Csde1, Cold shock domain-containing protein E1 isoform X3, Mesocricetus auratus

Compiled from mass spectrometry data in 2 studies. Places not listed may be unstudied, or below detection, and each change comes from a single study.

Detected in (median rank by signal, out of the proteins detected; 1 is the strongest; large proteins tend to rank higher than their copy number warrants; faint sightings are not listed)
- BHK-21 cells	#440 of 7000 (1 study)
- inferior colliculus	#1700 of 5000 (1 study)

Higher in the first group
- 4 °C cold exposure vs 37 °C — hamster BHK-21 fibroblast cells — 1.4x (n=4)